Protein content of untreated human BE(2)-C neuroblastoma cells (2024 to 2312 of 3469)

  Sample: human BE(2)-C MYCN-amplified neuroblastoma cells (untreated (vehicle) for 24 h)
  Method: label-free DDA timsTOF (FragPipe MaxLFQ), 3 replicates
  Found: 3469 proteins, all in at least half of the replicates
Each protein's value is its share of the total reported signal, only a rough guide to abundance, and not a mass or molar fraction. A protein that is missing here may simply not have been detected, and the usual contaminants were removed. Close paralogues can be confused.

2024. RRP1; 0.011%
2025. CCDC97; 0.011%
2026. ATG4B; 0.011%
2027. FAM120A; 0.011%
2028. KHDRBS3; 0.011%
2029. PM20D2; 0.011%
2030. MRPL57; 0.011%
2031. NOP9; 0.011%
2032. QPRT; 0.011%
2033. SCLY; 0.011%
2034. AKT1; 0.011%
2035. CHRAC1; 0.011%
2036. UTP25; 0.011%
2037. REXO2; 0.011%
2038. NUCKS1; 0.011%
2039. PPP4R3A; 0.011%
2040. SMNDC1; 0.011%
2041. ATP11C; 0.011%
2042. ANK2; 0.011%
2043. BAX; 0.011%
2044. UBE3A; 0.011%
2045. PRPF38A; 0.011%
2046. EXOSC6; 0.011%
2047. COPS7A; 0.011%
2048. SPC24; 0.011%
2049. UBAP2; 0.011%
2050. MRPS5; 0.011%
2051. CRK; 0.011%
2052. ARL3; 0.011%
2053. AARSD1; 0.011%
2054. PUM3; 0.011%
2055. UNC45A; 0.011%
2056. RNF214; 0.011%
2057. TRIP13; 0.011%
2058. MRPS23; 0.011%
2059. SPTLC1; 0.011%
2060. TUBG1; 0.011%
2061. ZC3H4; 0.011%
2062. METTL13; 0.011%
2063. RPA3; 0.011%
2064. B2M; 0.011%
2065. CLUH; 0.011%
2066. SNF8; 0.011%
2067. ADAM10; 0.011%
2068. USP9X; 0.011%
2069. CEP44; 0.011%
2070. MRC2; 0.011%
2071. CAPNS1; 0.011%
2072. BIRC6; 0.011%
2073. EIF2AK2; 0.011%
2074. MAP1A; 0.011%
2075. CBL; 0.011%
2076. CKS2; 0.011%
2077. EBP; 0.011%
2078. CKAP2; 0.011%
2079. ILKAP; 0.011%
2080. POGLUT1; 0.011%
2081. GNAI1; 0.011%
2082. OXCT1; 0.011%
2083. FARP1; 0.011%
2084. TFG; 0.011%
2085. LRPAP1; 0.011%
2086. CDH2; 0.011%, detected in 2 of 3
2087. EMC2; 0.011%
2088. BCAT2; 0.011%
2089. KYAT3; 0.011%, detected in 2 of 3
2090. DHFR; 0.01%
2091. NRCAM; 0.01%
2092. NUDCD1; 0.01%
2093. RABL6; 0.01%
2094. MRPS30; 0.01%
2095. CD2BP2; 0.01%
2096. AP2A1; 0.01%
2097. DFFA; 0.01%
2098. ACBD3; 0.01%
2099. POLR1B; 0.01%
2100. VPS4A; 0.01%
2101. ERLIN2; 0.01%
2102. STAM; 0.01%
2103. NDUFA12; 0.01%
2104. MLLT11; 0.01%
2105. DHPS; 0.01%
2106. BRK1; 0.01%
2107. QKI; 0.01%
2108. CENPV; 0.01%
2109. XRCC1; 0.01%
2110. TBCD; 0.01%
2111. DNAJC11; 0.01%
2112. GSTZ1; 0.01%
2113. SCAF4; 0.01%
2114. RBM27; 0.01%
2115. UBA52; 0.01%
2116. CDC40; 0.01%
2117. PAXBP1; 0.01%
2118. CHGB; 0.01%
2119. SEC16A; 0.01%
2120. PARG; 0.01%
2121. RABEP1; 0.01%
2122. RPIA; 0.01%, detected in 2 of 3
2123. BLMH; 0.01%
2124. FAIM; 0.01%
2125. TM9SF3; 0.01%
2126. ACADM; 0.01%
2127. TLN2; 0.01%
2128. SEC61B; 0.01%
2129. WNK1; 0.01%
2130. ARID1A; 0.01%
2131. SLC4A1AP; 0.01%
2132. NIF3L1; 0.01%
2133. UGGT1; 0.01%
2134. TOMM6; 0.01%
2135. NOC3L; 0.01%
2136. MXRA7; 0.01%
2137. PPIL4; 0.01%
2138. CAT; 0.01%
2139. NUP85; 0.01%
2140. HEBP2; 0.01%
2141. LRRC8A; 0.01%
2142. PGAM5; 0.01%
2143. DDX10; 0.01%
2144. HSP90AA4P; 0.01%
2145. TYMS; 0.01%
2146. GOT2; 0.01%
2147. RTCA; 0.01%
2148. CYB5A; 0.01%
2149. ELF2; 0.01%, detected in 2 of 3
2150. BMS1; 0.01%
2151. AIP; 0.01%
2152. DIMT1; 0.01%
2153. NELFE; 0.01%
2154. POLD2; 0.01%
2155. SYNJ2BP; 0.01%
2156. KLC4; 0.01%, detected in 2 of 3
2157. AK6; 0.01%
2158. MAT2B; 0.01%
2159. TFIP11; 0.01%
2160. RSRC2; 0.01%
2161. CWF19L1; 0.01%
2162. RPL36AL; 0.01%
2163. MRPL58; 0.01%, detected in 2 of 3
2164. HPF1; 0.01%
2165. FBXO30; 0.01%
2166. NDUFB8; 0.01%
2167. RFK; 0.01%
2168. NOMO1; 0.01%
2169. CNRIP1; 0.01%
2170. TWF2; 0.01%
2171. ATP2B1; 0.01%
2172. SYN1; 0.01%
2173. MORC2; 0.01%
2174. BCKDHA; 0.01%
2175. RACGAP1; 0.01%
2176. ARPC1B; 0.01%
2177. TMOD1; 0.01%
2178. DCAF7; 0.01%
2179. COIL; 0.01%
2180. PRIM1; 0.01%
2181. PDCL; 0.01%
2182. IPO11; 0.01%
2183. P4HA1; 0.01%
2184. ARVCF; 0.01%
2185. RMDN3; 0.01%
2186. MRPL47; 0.01%
2187. ELMOD2; 0.01%
2188. FN3KRP; 0.01%, detected in 2 of 3
2189. USP47; 0.01%
2190. IDH3G; 0.01%
2191. VGF; 0.01%
2192. DCAF13; 0.0099%
2193. GRPEL2; 0.0099%, detected in 2 of 3
2194. ADPRS; 0.0099%
2195. ASF1A; 0.0099%, detected in 2 of 3
2196. FLOT1; 0.0099%
2197. RAVER1; 0.0099%
2198. TNPO3; 0.0099%
2199. MRPS18A; 0.0099%
2200. TRAPPC3; 0.0099%
2201. DNAJC2; 0.0099%
2202. SRBD1; 0.0099%, detected in 2 of 3
2203. AURKB; 0.0099%
2204. RTN4; 0.0099%
2205. UFD1; 0.0099%
2206. QTRT1; 0.0099%
2207. ATP6V1F; 0.0099%
2208. PMM2; 0.0099%
2209. TUBAL3; 0.0099%
2210. DBR1; 0.0099%
2211. PTTG1; 0.0098%
2212. NEDD1; 0.0098%
2213. ITGB1; 0.0098%
2214. PDS5B; 0.0098%
2215. FNDC3A; 0.0098%
2216. FADD; 0.0098%
2217. GTF3C2; 0.0098%
2218. TMED4; 0.0098%
2219. ATP5MG; 0.0098%
2220. TMEM214; 0.0098%
2221. GPX1; 0.0098%
2222. RABGAP1; 0.0098%
2223. SUCLG2; 0.0098%
2224. DDX47; 0.0098%
2225. SAFB2; 0.0098%
2226. UBE2D3; 0.0098%
2227. SMARCB1; 0.0098%
2228. MOGS; 0.0098%
2229. ATP2C1; 0.0098%
2230. CTBP1; 0.0098%
2231. APP; 0.0098%
2232. MIPEP; 0.0097%
2233. LLPH; 0.0097%
2234. RTF1; 0.0097%
2235. RAB3GAP1; 0.0097%
2236. ESF1; 0.0097%
2237. LEO1; 0.0097%
2238. STXBP1; 0.0097%
2239. PRC1; 0.0097%
2240. VRK1; 0.0097%
2241. POLR1G; 0.0097%
2242. ZC3H15; 0.0097%
2243. TLE3; 0.0097%
2244. TERF2; 0.0097%
2245. DEGS1; 0.0097%, detected in 2 of 3
2246. ACTL8; 0.0097%
2247. UFM1; 0.0097%, detected in 2 of 3
2248. MMUT; 0.0097%
2249. PPP2R5D; 0.0097%
2250. SEC11A; 0.0097%
2251. NUP62; 0.0097%
2252. ISY1; 0.0096%
2253. CSTF3; 0.0096%
2254. NKRF; 0.0096%
2255. ZRANB2; 0.0096%
2256. MRPS35; 0.0096%
2257. LYAR; 0.0096%
2258. RHEB; 0.0096%
2259. RAB1A; 0.0096%
2260. YARS2; 0.0096%
2261. BRD4; 0.0096%
2262. JUP; 0.0096%
2263. DDR2; 0.0096%
2264. MLLT1; 0.0096%
2265. NSA2; 0.0096%
2266. QTRT2; 0.0096%
2267. CLPB; 0.0096%
2268. FRG1; 0.0096%
2269. CNOT3; 0.0095%
2270. SCAF8; 0.0095%
2271. TSPYL5; 0.0095%
2272. WDR18; 0.0095%
2273. UROD; 0.0095%
2274. GTF2E1; 0.0095%
2275. TMOD3; 0.0095%
2276. PPIL3; 0.0095%
2277. PNPT1; 0.0095%
2278. TSPAN7; 0.0095%
2279. YY1; 0.0095%
2280. PDLIM4; 0.0095%
2281. CAPN2; 0.0095%
2282. TIPRL; 0.0095%
2283. GPATCH4; 0.0095%
2284. POLR3D; 0.0095%
2285. MRPL9; 0.0095%
2286. KIF2A; 0.0095%
2287. NDUFAF3; 0.0095%
2288. ABI1; 0.0094%
2289. BROX; 0.0094%
2290. KRR1; 0.0094%
2291. MTMR6; 0.0094%
2292. MVD; 0.0094%
2293. OGA; 0.0094%
2294. SNRNP27; 0.0094%, detected in 2 of 3
2295. ASB6; 0.0094%
2296. MRPL13; 0.0094%
2297. PSMF1; 0.0094%
2298. SRP19; 0.0094%
2299. AHNAK; 0.0094%
2300. RAB8A; 0.0094%
2301. SNX17; 0.0094%
2302. MRI1; 0.0094%
2303. PLCG1; 0.0093%
2304. PRCC; 0.0093%
2305. NOL9; 0.0093%
2306. ISOC2; 0.0093%
2307. EPN1; 0.0093%
2308. HMGN5; 0.0093%
2309. NUDT1; 0.0093%
2310. ORC3; 0.0092%
2311. RSL24D1; 0.0092%
2312. MRPL55; 0.0092%